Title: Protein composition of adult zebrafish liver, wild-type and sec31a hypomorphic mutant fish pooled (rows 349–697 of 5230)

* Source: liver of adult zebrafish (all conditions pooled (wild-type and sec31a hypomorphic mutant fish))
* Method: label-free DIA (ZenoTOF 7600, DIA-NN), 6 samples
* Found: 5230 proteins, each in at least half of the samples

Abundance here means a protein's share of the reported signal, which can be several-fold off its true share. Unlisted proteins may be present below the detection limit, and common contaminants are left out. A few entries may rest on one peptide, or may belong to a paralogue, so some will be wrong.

349. High mobility group protein B2 (hmgb2a) [Q32PT3] — 0.063%
350. ube2n [Q803J2] — 0.063%
351. UMP-CMP kinase (cmpk) [Q7ZWE9] — 0.063%
352. aldose reductase (akr1b1.1) [Q6IQU1] — 0.063%
353. CPNE3 [A0A8M2BGH9] — 0.063%
354. Ribosome-binding protein 1a isoform X2 (rrbp1a) [A0A8M2B316] — 0.063%
355. Glutaryl-CoA dehydrogenase, mitochondrial (gcdhb) [Q5XJA7] — 0.063%
356. Cyp2j30 protein (cyp2n13) [Q5U3D5] — 0.062%
357. Malic enzyme (me1) [A7MC82] — 0.061%
358. gbe1b [A0A8M3AIA9] — 0.061%
359. All-trans-retinol 13,14-reductase (retsat) [Q5BLE8] — 0.06%
360. Pyruvate dehydrogenase E1 component subunit beta (pdhb) [Q7T368] — 0.06%
361. T-complex protein 1 subunit eta (cct7) [Q8JHG7] — 0.06%
362. Membrane-associated progesterone receptor component 1 (pgrmc1) [Q5U3G0] — 0.06%
363. Cyp2j25 protein (cyp2p6) [Q803J0] — 0.059%
364. 4-aminobutyrate aminotransferase, mitochondrial (abat) [I3IRW7] — 0.059%
365. malate synthase (ugl) [A0A0R4IAX5] — 0.059%
366. Prothymosin alpha-B (ptmab) [A5PLC8] — 0.059%
367. glycogenin glucosyltransferase (gyg1a) [Q803Q1] — 0.059%
368. Complement C3a.1 precursor (c3a.1) [A0A8M1P7C1] — 0.058%
369. Probable imidazolonepropionase (amdhd1) [Q7SXK5] — 0.058%
370. pbp [Q6NYS4] — 0.058%
371. Superoxide dismutase (sod2) [Q6P980] — 0.058%
372. Vitellogenin 5 precursor (vtg5) [A0A8M1N6R0] — 0.058%
373. Phenazine biosynthesis-like domain-containing protein (pbld) [Q4VBJ8] — 0.057%
374. Small ribosomal subunit protein uS7 (rps5) [Q6PC80] — 0.057%
375. Calreticulin (calr3b) [A0A0R4IL29] — 0.057%
376. Transitional endoplasmic reticulum ATPase (vcp) [Q7ZU99] — 0.056%
377. Apoptosis-inducing factor 1, mitochondrial (aifm1) [A0A8M2BCB6] — 0.056%
378. phb2 [Q6PC13] — 0.056%
379. Polyadenylate-binding protein 1A (pabpc1a) [F1QB54] — 0.056%
380. 14-3-3 protein zeta/delta (ywhaz) [B8JLJ3] — 0.055%
381. Pyruvate kinase (pkma) [Q7ZVT2] — 0.055%
382. Proteasome subunit alpha type (psma1) [Q6DGX8] — 0.055%
383. rRNA 2'-O-methyltransferase fibrillarin (fbl) [Q7ZTZ4] — 0.055%
384. Glycine cleavage system H protein (gcshb) [Q6DGX4] — 0.055%
385. Alanine aminotransferase 2-like (gpt2l) [Q6NYL5] — 0.055%
386. Ribosome-binding protein 1b (rrbp1b) [Q1LXR3] — 0.054%
387. Protein kinase C (prkchb) [A0A2R8Q5P7] — 0.054%
388. Vacuolar proton pump subunit B (atp6v1ba) [Q8QHA7] — 0.054%
389. Cytochrome b-c1 complex subunit 2, mitochondrial (uqcrc2b) [Q6IQ59] — 0.054%
390. Solute carrier family 25 member 3 (slc25a3b) [A0A2R8RYH8] — 0.054%
391. Small ribosomal subunit protein eS17 (zgc:114188) [Q5BJA1] — 0.054%
392. Dehydrogenase/reductase SDR family member 9 (dhrs9) [Q6PBR3] — 0.054%
393. Katanin p60 ATPase-containing subunit A-like 2 (katnal2) [Q32PM7] — 0.054%
394. NADH dehydrogenase [ubiquinone] 1 alpha subcomplex subunit 13 (ndufa13) [Q6PC49] — 0.054%
395. Uncharacterized protein bdp1 isoform X1 (bdp1) [A0A8M3AZV6] — 0.053%
396. glycine dehydrogenase (aminomethyl-transferring) (gldc) [Q6PFN9] — 0.053%
397. UPF0462 protein C4orf33 homolog (zgc:77739) [Q6P2T7] — 0.053%
398. Mitochondrial import inner membrane translocase subunit Tim10 (timm10) [Q6DI06] — 0.053%
399. Aldehyde dehydrogenase 16 family, member A1 (aldh16a1) [F1QGP1] — 0.053%
400. Urocanate hydratase (uroc1) [B3DJ54] — 0.052%
401. Ester hydrolase C11orf54 homolog (zgc:85789) [Q6NWE0] — 0.052%
402. POR [F8W4Z6] — 0.051%
403. Large ribosomal subunit protein eL36 (rpl36) [Q6Q415] — 0.051%
404. Cellular retinol-binding protein type II (rbp2b) [Q6IVM1] — 0.051%
405. Synaptojanin-2-binding protein (synj2bp) [Q7ZV59] — 0.05%
406. Calumenin-A (calua) [Q6IQP3] — 0.05%
407. Glycerate kinase (glyctk) [F8W2P6] — 0.05%
408. Alanine--glyoxylate aminotransferase 2, mitochondrial (agxt2) [Q4V8R2] — 0.05%
409. Glycogen [starch] synthase (gys2) [Q5RGX8] — 0.05%
410. S-formylglutathione hydrolase (esd) [Q567K2] — 0.05%
411. Isocitrate dehydrogenase [NADP] (idh2) [Q7ZUP6] — 0.05%
412. Sulfotransferase (sult1st6) [Q6DHH8] — 0.049%
413. Catechol O-methyltransferase A (comta) [F4ZGF2] — 0.049%
414. D-dopachrome decarboxylase (ddt) [Q6IQL4] — 0.049%
415. Cold-inducible RNA-binding protein A (cirbpa) [Q566W6] — 0.049%
416. Dehydrogenase/reductase SDR family member 11 (dhrs11b.1) [F1R5X7] — 0.049%
417. Eukaryotic initiation factor 4A-III (eif4a3) [Q7ZVA6] — 0.049%
418. Cytochrome P450 2Y3 (cyp2y3) [Q4VBR9] — 0.049%
419. Tubulin alpha chain (tuba1b) [B8A516] — 0.049%
420. Isocitrate dehydrogenase [NADP] (idh1) [A0A8M2BF40] — 0.048%
421. Alpha-actinin-1 isoform X3 (actn1) [A0A8M3B5E5] — 0.048%
422. Heterogeneous nuclear ribonucleoprotein K (hnrnpk) [A0A2R8Q139] — 0.048%
423. Protein transport protein Sec61 subunit alpha-like 1 (sec61al1) [Q90ZM2] — 0.048%
424. Sidoreflexin (sfxn1) [F1R5W5] — 0.048%
425. Isochorismatase domain-containing protein 2 (isoc2) [A0JME6] — 0.047%
426. Propionyl-CoA carboxylase alpha chain, mitochondrial (pcca) [Q6DGE2] — 0.047%
427. Heterogeneous nuclear ribonucleoprotein A/B (hnrnpabb) [Q6NYA1] — 0.047%
428. gpsn2 [Q7T390] — 0.047%
429. Amine oxidase (si:ch211-127i16.2) [A0A8M9Q381] — 0.047%
430. Synaptotagmin binding, cytoplasmic RNA interacting protein, like isoform X3 (syncripl) [A0A8M3ARN6] — 0.047%
431. Enoyl-CoA delta isomerase 2 isoform X1 (eci2) [A0A8M9P5U3] — 0.047%
432. Microsomal triglyceride transfer protein large subunit (mttp) [A0A0R4IVV0] — 0.047%
433. Cytochrome b-c1 complex subunit Rieske, mitochondrial (uqcrfs1) [A7MCR1] — 0.047%
434. glucuronosyltransferase (ugt2a1) [A0A8M1NX95] — 0.046%
435. Epoxide hydrolase (ephx1) [Q7ZVB4] — 0.046%
436. Alanine--tRNA ligase (aars1) [Q1LVL2] — 0.046%
437. D-amino-acid oxidase (dao.3) [Q6P009] — 0.046%
438. Crystallin, zeta (quinone reductase) (cryz) [A5PN39] — 0.046%
439. Asialoglycoprotein receptor 1 (asgr1a) [F8W3Q0] — 0.046%
440. Glycine amidinotransferase, mitochondrial (gatm) [Q6PH19] — 0.046%
441. Cytochrome P450 2X9 (cyp2x9) [Q05AL5] — 0.045%
442. Translocon-associated protein subunit gamma (ssr3) [Q7ZUR5] — 0.045%
443. allantoinase (zgc:103559) [Q5PR45] — 0.045%
444. glutathione transferase (gstm.2) [A8KBR8] — 0.045%
445. Serine and arginine rich splicing factor 6b (srsf6b) [Q5M9N3] — 0.045%
446. Epidermal retinol dehydrogenase 2 (sdr16c5b) [Q7SZ49] — 0.045%
447. 6-phosphogluconate dehydrogenase, decarboxylating (pgd) [F1Q883] — 0.045%
448. RNA helicase (eif4a1a) [Q802C9] — 0.044%
449. Y-box-binding protein 1 (ybx1) [B5DE31] — 0.044%
450. Hypoxia up-regulated protein 1 (hyou1) [Q7ZUW2] — 0.044%
451. von Willebrand factor A domain-containing protein 8 (vwa8) [B0R0T1] — 0.044%
452. Hydroxyacylglutathione hydrolase, mitochondrial (hagh) [Q6P963] — 0.044%
453. Amine oxidase [flavin-containing] (mao) [Q6NSN2] — 0.044%
454. 4-hydroxy-2-oxoglutarate aldolase, mitochondrial (zgc:77082) [Q6NY77] — 0.044%
455. Eukaryotic translation initiation factor 5A (eif5a2) [Q7ZUP4] — 0.044%
456. Kynurenine 3-monooxygenase (kmo) [Q1RLY6] — 0.044%
457. Lamin-B2 (lmnb2) [B3DFN3] — 0.044%
458. Splicing factor proline/glutamine rich (Polypyrimidine tract binding protein associated) (sfpq) [Q6NUU2] — 0.043%
459. Uncharacterized protein isoform X1 (zgc:110843) [A0A8M2B412] — 0.043%
460. Hsc70-interacting protein (st13) [Q6NX98] — 0.043%
461. Non-selective voltage-gated ion channel VDAC3 (vdac3) [B0R197] — 0.043%
462. Citrate synthase, mitochondrial (cs) [Q7ZVY5] — 0.043%
463. Trans-1,2-dihydrobenzene-1,2-diol dehydrogenase (dhdh.1) [Q7T379] — 0.043%
464. Histone H1 (LOC569982) [A0A8M6Z7Z5] — 0.043%
465. Eukaryotic translation initiation factor 4B (eif4bb) [Q6PUR8] — 0.043%
466. Proteasome subunit beta type-1 (psmb1) [Q6DRF3] — 0.042%
467. 2-oxoglutarate dehydrogenase complex component E1 (ogdha) [B8JI08] — 0.042%
468. Regucalcin (rgn) [Q6TLF6] — 0.042%
469. Heat shock 70 kDa protein 4 (hspa4b) [Q7ZUM5] — 0.042%
470. Fibronectin (fn1b) [A0A8M2B744] — 0.042%
471. Uncharacterized protein isoform X3 (wu:fb02e09) [A0A8M2B9A6] — 0.041%
472. Aspartate--tRNA ligase, cytoplasmic (dars1) [A0AUR8] — 0.041%
473. Zgc:92353 (macrod1) [Q66HV6] — 0.041%
474. UDP-glucose 6-dehydrogenase (ugdh) [A8WGP7] — 0.041%
475. Far upstream element-binding protein 3 (fubp3) [Q5RKQ3] — 0.041%
476. Propionyl-CoA carboxylase beta chain, mitochondrial (pccb) [B0V0X1] — 0.041%
477. Chloride intracellular channel protein (clic5b) [Q6NXB5] — 0.041%
478. Dehydrogenase/reductase (SDR family) member 1 (dhrs1) [Q6GQN9] — 0.041%
479. arp [Q6P5K3] — 0.041%
480. Dolichyl-diphosphooligosaccharide--protein glycosyltransferase subunit 1 (rpn1) [Q8AYB9] — 0.041%
481. NADH-ubiquinone oxidoreductase 75 kDa subunit, mitochondrial (ndufs1) [Q5RKM2] — 0.04%
482. Si:ch211-107o10.3 (si:ch211-107o10.3) [F1QCW3] — 0.04%
483. ADP-ribosylation factor (arf2a) [Q7ZUA0] — 0.04%
484. TIA1 [Q7ZVM6] — 0.04%
485. Cytochrome c (cyc) [Q6IQM2] — 0.04%
486. Apolipoprotein Bb, tandem duplicate 1 isoform X1 (apobb.1) [A0A8M2B7H0] — 0.04%
487. Electron transfer flavoprotein-ubiquinone oxidoreductase (etfdh) [Q66I16] — 0.04%
488. Nuclear protein 1b (nupr1b) [E9QCY4] — 0.039%
489. Putative protein-lysine deacylase ABHD14B (abhd14b) [Q7T387] — 0.039%
490. cyp46a1.4 [A0A8M2B763] — 0.039%
491. Zgc:109868 (krt92) [Q568U3] — 0.039%
492. small monomeric GTPase (sar1b) [Q6PBX2] — 0.039%
493. Heterochromatin protein 1-binding protein 3 (hp1bp3) [A0A8M1NV21] — 0.039%
494. peptidylprolyl isomerase (fkbp2) [A9JSW0] — 0.039%
495. NADH dehydrogenase [ubiquinone] 1 beta subcomplex subunit 8, mitochondrial (ndufb8) [Q6P5L5] — 0.039%
496. Eukaryotic translation initiation factor 3 subunit A (eif3a) [Q6PCR7] — 0.039%
497. Aflatoxin B1 aldehyde reductase member 3 (akr7a3) [Q6DHD5] — 0.039%
498. Very long-chain specific acyl-CoA dehydrogenase, mitochondrial (acadvl) [Q7T2C2] — 0.038%
499. Glutathione S-transferase kappa (gstk1) [Q6DGU9] — 0.038%
500. Ethanolamine-phosphate phospho-lyase (etnppl) [Q7SY54] — 0.038%
501. myh9b [A0A8M1QUS6] — 0.038%
502. RNA helicase (ddx39ab) [Q803W0] — 0.038%
503. Lysine--tRNA ligase (kars1) [A0A0R4IC11] — 0.038%
504. Zgc:91854 (blvrb) [Q6DGA0] — 0.038%
505. Heterogeneous nuclear ribonucleoprotein D-like (hnrnpdl) [Q7SXN2] — 0.038%
506. ATP synthase F(0) complex subunit e, mitochondrial (atp5mea) [A7YY99] — 0.038%
507. Cytosolic sulfotransferase 3 (sult1st3) [Q7T2V2] — 0.038%
508. Methylcrotonoyl-CoA carboxylase subunit alpha, mitochondrial (mccc1) [A0A0R4IH35] — 0.038%
509. GMP reductase (gmpr2) [Q1RLT1] — 0.038%
510. Vitellogenin 4 precursor (vtg4) [A0A8M1NAN4] — 0.037%
511. Large ribosomal subunit protein eL38 (rpl38) [Q6DGL9] — 0.037%
512. Dolichyl-diphosphooligosaccharide--protein glycosyltransferase subunit STT3A (stt3a) [Q7ZUY9] — 0.037%
513. Nucleolar and coiled-body phosphoprotein 1 isoform X1 (nolc1) [A0A8M3B7S8] — 0.037%
514. Bifunctional glutamate/proline--tRNA ligase (eprs1) [A0A8M3ARK1] — 0.037%
515. RNA-binding motif protein 4.3 (rbm4.3) [Q6NXC1] — 0.037%
516. Mediator of RNA polymerase II transcription subunit 18 (med18) [Q7T3H7] — 0.037%
517. Ornithine aminotransferase (oat) [F8W5L3] — 0.037%
518. Fatty acid binding protein 11a (fabp4a) [Q66I80] — 0.037%
519. Phosphoglycerate mutase (pgam1b) [B8A4H6] — 0.036%
520. sec11 [Q6DGR3] — 0.036%
521. (S)-2-hydroxy-acid oxidase (hao1) [A0A8M3AIM9] — 0.036%
522. AU RNA-binding protein/enoyl-CoA hydratase (auh) [F1RDX1] — 0.036%
523. Delta(3,5)-Delta(2,4)-dienoyl-CoA isomerase, mitochondrial (ech1) [Q5XJP4] — 0.036%
524. Nascent polypeptide-associated complex subunit alpha (naca) [Q8JIU7] — 0.036%
525. Heterogeneous nuclear ribonucleoprotein A/B (hnrnpaba) [A0A8M2BHF1] — 0.036%
526. Cytochrome P450 2K22 (cyp2k22) [Q802X8] — 0.036%
527. Adrenodoxin, mitochondrial (fdx1) [E7F7J1] — 0.036%
528. Chaperonin-containing TCP1, subunit 6A (zeta 1) (cct6a) [Q7ZYX4] — 0.036%
529. Ubiquinol-cytochrome c reductase core protein 2a (uqcrc2a) [F1QJE0] — 0.035%
530. DnaJ homolog subfamily A member 2 (dnaja2a) [Q7ZUP5] — 0.035%
531. RNA helicase (eif4a1b) [Q7ZU67] — 0.035%
532. lman1 [A0A8N7UQW5] — 0.035%
533. Anion exchange protein (slc4a1a) [Q7ZZJ7] — 0.035%
534. Serine/arginine-rich splicing factor 2 (srsf2b) [Q6NZT9] — 0.035%
535. Calcium-transporting ATPase (atp2a2b) [A0A0R4IQS8] — 0.035%
536. Dbp [Q8AYH1] — 0.035%
537. ATP synthase F(1) complex subunit delta, mitochondrial (atp5f1d) [Q6P1J5] — 0.035%
538. Uncharacterized protein isoform X1 (si:dkey-4e7.3) [A0A8M2BES5] — 0.035%
539. NADH dehydrogenase [ubiquinone] 1 beta subcomplex subunit 4 (ndufb4) [Q6PBK0] — 0.035%
540. Pyruvate dehydrogenase E1 component subunit alpha (pdha1a) [A0A0R4IT09] — 0.035%
541. Signal peptidase complex subunit 1 (spcs1) [Q499B2] — 0.035%
542. Thioredoxin domain-containing protein 12 (txndc12) [Q503D8] — 0.035%
543. Serine and arginine-rich-splicing factor 3a (srsf3a) [Q801U3] — 0.035%
544. Kynurenine formamidase (afmid) [Q566U4] — 0.034%
545. Retinoblastoma-binding protein 9 (rbbp9) [Q1MT41] — 0.034%
546. UDP glucuronosyltransferase 5 family, polypeptide C2 (ugt5c2) [Q0P492] — 0.034%
547. spna2 [A0A8M9PI97] — 0.034%
548. Programmed cell death protein 4 (pdcd4a) [F1QBM2] — 0.034%
549. Stress-induced-phosphoprotein 1 (stip1) [Q5RKM3] — 0.034%
550. Endoplasmic reticulum transmembrane protein (bcap31) [Q7ZUJ4] — 0.034%
551. Succinate dehydrogenase [ubiquinone] flavoprotein subunit, mitochondrial (sdha) [Q7ZVF3] — 0.034%
552. Succinate--CoA ligase [ADP-forming] subunit beta, mitochondrial (sucla2) [Q6PBI0] — 0.034%
553. NADH dehydrogenase [ubiquinone] flavoprotein 1, mitochondrial (ndufv1) [Q6AZA2] — 0.034%
554. Large ribosomal subunit protein eL30 (rpl30) [Q7ZUG6] — 0.034%
555. Nicotinamide phosphoribosyltransferase (nampt1) [E7F8T6] — 0.034%
556. Annexin (anxa11b) [Q804G3] — 0.034%
557. Clathrin heavy chain (cltca) [A0A286YAZ4] — 0.034%
558. Pentraxin family member (crp3) [A3KPG5] — 0.034%
559. L-xylulose reductase (dcxr) [Q567K5] — 0.034%
560. Tropomyosin 2 (beta) (tpm2) [A0A0R4IAL5] — 0.033%
561. T-complex protein 1 subunit gamma (cct3) [Q8JHI7] — 0.033%
562. 7-alpha-hydroxycholest-4-en-3-one 12-alpha-hydroxylase (cyp8b1.1) [Q6AZW0] — 0.033%
563. Bifunctional epoxide hydrolase 2 (ephx2) [Q5PRC6] — 0.033%
564. Cytochrome P450 2AA12 (cyp2aa12) [A0A0R4IQ46] — 0.033%
565. Gamma-soluble NSF attachment protein (napga) [A0A8M6Z423] — 0.033%
566. Mitochondrial carnitine/acylcarnitine carrier protein (slc25a20) [Q6P5K6] — 0.033%
567. fabp2 [A0A8M2BI88] — 0.033%
568. Alpha-aminoadipic semialdehyde synthase, mitochondrial (aass) [E7FD66] — 0.033%
569. NADH dehydrogenase [ubiquinone] 1 beta subcomplex subunit 6 (ndufb6) [Q6PBJ6] — 0.033%
570. Guanine deaminase (gda) [Q502E8] — 0.032%
571. Profilin (pfn2a) [Q7ZVJ0] — 0.032%
572. ATP-binding cassette sub-family D member 3 (abcd3a) [A0A8M9PXC6] — 0.032%
573. Iodotyrosine deiodinase (iyd) [E7FDV5] — 0.032%
574. Large ribosomal subunit protein uL29 (rpl35) [Q8JHJ1] — 0.032%
575. Glutaredoxin 3 (glrx3) [Q5XJ54] — 0.032%
576. Polyadenylate-binding protein (pabpc1b) [Q6P3L1] — 0.032%
577. Protein NDRG2 (ndrg2) [Q5PR98] — 0.032%
578. Erlin-1 (erlin1) [Q58EG2] — 0.032%
579. Apolipoprotein A-IV (apoa4b.1) [Q3B7G4] — 0.032%
580. Alpha-methylacyl-CoA racemase (amacr) [Q503C9] — 0.032%
581. gars [A0A8M6YVR9] — 0.032%
582. Lamin A (lmna) [B3DKC5] — 0.032%
583. KH domain-containing, RNA-binding, signal transduction-associated protein 1 (khdrbs1b) [Q6NW62] — 0.032%
584. acat2 [A0A8M9PSH6] — 0.032%
585. Protein disulfide-isomerase A6 (pdia6) [Q803F3] — 0.032%
586. Nucleolar protein 56 (nop56) [Q6DRE5] — 0.031%
587. small monomeric GTPase (rac2) [Q6IQN5] — 0.031%
588. NADH-cytochrome b5 reductase 2 (cyb5r2) [Q0P487] — 0.031%
589. ndufab1 [F1QCE9] — 0.031%
590. EIF3B [X1WET9] — 0.031%
591. Methylmalonyl-CoA mutase, mitochondrial (mmut) [A5D6S3] — 0.031%
592. GrpE protein homolog (grpel1) [Q32PS5] — 0.031%
593. Rho guanine nucleotide exchange factor 1 isoform X9 (arhgef1) [A0A8M6YTG6] — 0.031%
594. palmitoyl-protein hydrolase (lypla2) [Q6PBW8] — 0.031%
595. Leucine-rich repeat-containing protein 59 (lrrc59) [Q6NWG1] — 0.031%
596. T-complex protein 1 subunit epsilon (cct5) [Q6NVI6] — 0.031%
597. Dihydrolipoyl dehydrogenase (dldh) [Q803L1] — 0.031%
598. Proteasome subunit alpha type (psma8) [Q6P0I2] — 0.031%
599. glutathione transferase (gstt1b) [Q6PH41] — 0.031%
600. Glucose-6-phosphate 1-dehydrogenase (g6pd) [A0A8M2B959] — 0.031%
601. Si:ch211-201h21.5 (si:ch211-201h21.5) [A2VD36] — 0.03%
602. 40S ribosomal protein S24 (rps24) [B7ZD34] — 0.03%
603. Oxaloacetate tautomerase FAHD1, mitochondrial (fahd1) [Q504E5] — 0.03%
604. Peroxisomal sarcosine oxidase (pipox) [A0A8M1P8J4] — 0.03%
605. Neutral alpha-glucosidase AB (ganabb) [F1Q6Z9] — 0.03%
606. SEC14-like lipid-binding 7 (sec14l7) [A0A0R4IAC3] — 0.03%
607. Acyl-CoA thioesterase 20 (acot20) [Q5SPG8] — 0.03%
608. Rbm4 [F1Q7F8] — 0.03%
609. Catenin alpha-1 (ctnna1) [Q9PVF8] — 0.03%
610. Cytochrome c1, heme protein, mitochondrial (cyc1) [Q3B7R0] — 0.03%
611. Cytochrome c oxidase subunit 5A, mitochondrial (cox5aa) [Q4VBU7] — 0.03%
612. Sulfite oxidase, mitochondrial (suox) [A0A0R4IKF7] — 0.03%
613. Long-chain-fatty-acid--CoA ligase ACSBG1 (acsbg1) [E7FCY5] — 0.03%
614. Ubiquitin-conjugating enzyme E2 variant 2 (ube2v2) [Q6PEH5] — 0.03%
615. Carbonic anhydrase (ca2) [Q6PFU7] — 0.03%
616. N-myc downstream regulated gene 1 protein, ndrg1 (ndrg1a) [Q6A3P5] — 0.03%
617. tp53i3 [A0A8M3AJK8] — 0.03%
618. Thyroxine-binding globulin (wu:fb66f08) [A0A8M1NHL5] — 0.03%
619. Sidoreflexin (sfxn2) [Q6NYD2] — 0.03%
620. Serine/arginine-rich splicing factor 1A (srsf1a) [Q7SXP4] — 0.029%
621. Eukaryotic translation initiation factor 3 subunit E-A (eif3ea) [Q6DRI1] — 0.029%
622. Trans-1,2-dihydrobenzene-1,2-diol dehydrogenase (dhdh) [Q642M9] — 0.029%
623. Serine (Or cysteine) proteinase inhibitor, clade A (Alpha-1 antiproteinase, antitrypsin), member 1, like precursor (serpina1l) [A0A8N7V0N1] — 0.029%
624. Fatty acid synthase (fasn) [E7F5V3] — 0.029%
625. Protein transport protein Sec23A (sec23a) [Q7SZE5] — 0.029%
626. Glycerol-3-phosphate dehydrogenase 1-like protein (gpd1l) [Q5XIZ6] — 0.029%
627. Cytochrome P450 4V2 (cyp4v2a) [A0JMQ6] — 0.029%
628. Novel protein (si:ch211-31o18.2) [Q1LYQ0] — 0.029%
629. ppa1 [Q568N9] — 0.029%
630. carbonyl reductase (NADPH) (cbr1) [Q7SYD0] — 0.029%
631. Protein disulfide-isomerase A5 (pdia5) [A8WG75] — 0.029%
632. Succinate dehydrogenase [ubiquinone] iron-sulfur subunit, mitochondrial (sdhb) [A5PL98] — 0.029%
633. Tubulin beta chain (tubb2b) [A0A8M1N7Z8] — 0.029%
634. NADH dehydrogenase [ubiquinone] 1 alpha subcomplex subunit 5 (ndufa5) [Q5BJA2] — 0.029%
635. Apolipoprotein C-II (apoc2) [E9QEQ1] — 0.029%
636. T-complex protein 1 subunit beta (cct2) [Q6PBW6] — 0.029%
637. Hydroxyacid-oxoacid transhydrogenase, mitochondrial (adhfe1) [Q6NYM8] — 0.029%
638. Methylmalonyl-CoA epimerase, mitochondrial (mcee) [Q502B7] — 0.029%
639. Spermidine synthase (srm) [F1R3G8] — 0.029%
640. Nuclear pore membrane glycoprotein 210 (nup210) [F1QC46] — 0.029%
641. NADH dehydrogenase [ubiquinone] 1 alpha subcomplex subunit 10, mitochondrial (ndufa10) [Q6PBM0] — 0.029%
642. Novel protein similar to human proliferation-associated 2G4 protein (PA2G4) (pa2g4a) [Q8AW82] — 0.029%
643. Mitochondrial amidoxime-reducing component 1 (mtarc1) [Q58EJ9] — 0.028%
644. Malonyl-CoA decarboxylase, mitochondrial (mlycd) [A3KP65] — 0.028%
645. gcn1 [A0A8M3BBK0] — 0.028%
646. Hemoglobin, beta adult 2 (hbba2) [Q6ZM12] — 0.028%
647. Tyrosine--tRNA ligase, cytoplasmic (yars1) [Q6TGS6] — 0.028%
648. Sodium/potassium-transporting ATPase subunit beta (atp1b1a) [Q6NYH5] — 0.028%
649. 6.8 kDa mitochondrial proteolipid-like (atp5mj) [B3DFK4] — 0.028%
650. hexb [A0A8M3AZK9] — 0.028%
651. N-fatty-acyl-amino acid synthase/hydrolase PM20D1.2 (pm20d1.2) [Q08BB2] — 0.028%
652. Si:ch211-113j14.1 (cyp27a2) [E7F3G8] — 0.028%
653. E1 ubiquitin-activating enzyme (uba1) [A0A8M2B975] — 0.028%
654. Methionine-R-sulfoxide reductase B2, mitochondrial (msrb2) [Q6NW52] — 0.028%
655. Regulator of microtubule dynamics protein 1 (rmdn1) [A7MBU4] — 0.028%
656. ATP synthase F(0) complex subunit e, mitochondrial (atp5meb) [Q08C42] — 0.028%
657. Very-long-chain 3-oxoacyl-CoA reductase-B (hsd17b12b) [Q6QA33] — 0.028%
658. Protein transport protein Sec31A (sec31a) [Q7SYD5] — 0.028%
659. Cystathionine beta-synthase (cbsa) [A9JT04] — 0.028%
660. peptidylprolyl isomerase (fkbp3) [Q503C0] — 0.028%
661. 26S proteasome regulatory subunit 6A isoform X1 (psmc3) [A0A0R4ILA8] — 0.028%
662. Zgc:103654 (dhrs13a.1) [Q5U3E7] — 0.028%
663. Organic solute transporter subunit alpha (slc51a) [Q66I08] — 0.028%
664. long-chain-fatty-acid--CoA ligase (slc27a2b) [F6NGD6] — 0.028%
665. Heat shock protein 90, alpha (cytosolic), class A member 1, Tandem duplicate 2 (hsp90aa1.2) [Q5RG12] — 0.027%
666. GDP-mannose 4,6 dehydratase (gmds) [Q1LVF8] — 0.027%
667. 26S proteasome regulatory subunit 8 (psmc5) [Q6AZC1] — 0.027%
668. Thioredoxin-like 1 (txnl1) [F6NTA0] — 0.027%
669. Protein CDV3 homolog (cdv3) [Q7T370] — 0.027%
670. Spectrin beta chain (sptbn2) [F1QXB0] — 0.027%
671. NADH dehydrogenase [ubiquinone] iron-sulfur protein 4, mitochondrial (ndufs4) [Q502E4] — 0.027%
672. snta1 [A0A8M1RLW3] — 0.027%
673. Proteasome subunit alpha type (psma4) [Q7ZV77] — 0.027%
674. N-acetyltaurine hydrolase (pter) [Q0P3Z2] — 0.027%
675. Uncharacterized protein LOC767682 (sb:cb283) [Q08CQ0] — 0.027%
676. 40S ribosomal protein S27 (rps27.2) [Q6PBT1] — 0.027%
677. Cytochrome c oxidase subunit 7A2-like, mitochondrial (cox7a2l) [Q7SXI1] — 0.027%
678. 4-trimethylaminobutyraldehyde dehydrogenase B (aldh9a1b) [Q802W2] — 0.027%
679. N-acetylneuraminate-9-phosphate synthase (nansa) [Q6P0K4] — 0.027%
680. Dihydropteridine reductase (qdpra) [A7YT77] — 0.027%
681. Obg-like ATPase 1 (ola1) [Q7ZU42] — 0.027%
682. Actin-related protein 2/3 complex subunit 4 (arpc4) [Q6NZZ2] — 0.027%
683. Uncharacterized protein LOC553479 (krt18a.2) [A0A8N7TEZ1] — 0.027%
684. Heterogeneous nuclear ribonucleoprotein Q isoform X5 (syncrip) [A0A8M3AKL3] — 0.026%
685. Cytosolic non-specific dipeptidase (cndp2) [A3KQX1] — 0.026%
686. Transmembrane emp24 domain-containing protein 2 isoform X1 (tmed2) [A0A8M9Q5S5] — 0.026%
687. T-complex protein 1 subunit alpha (tcp1) [Q9W792] — 0.026%
688. Adipocyte plasma membrane-associated protein (apmap) [Q803F5] — 0.026%
689. 5-formyltetrahydrofolate cyclo-ligase (mthfs) [A0A0G2L0J2] — 0.026%
690. Cytochrome P450 1A (cyp1a) [Q8UW07] — 0.026%
691. Sulfurtransferase (mpst) [A4QP04] — 0.026%
692. UDP-glucuronosyltransferase (ugt1b5) [D3XD67] — 0.026%
693. ADP-ribosylation factor (DKEY-238C7.11) [Q6P5M5] — 0.026%
694. Aspartate dehydrogenase domain-containing protein (aspdh) [Q66I59] — 0.026%
695. Acyl-CoA dehydrogenase family member 11 (acad11) [Q7ZVN9] — 0.026%
696. Elongation factor Tu (tufm) [Q5BJ17] — 0.026%
697. GDH/6PGL endoplasmic bifunctional protein (h6pd) [E7FGT2] — 0.026%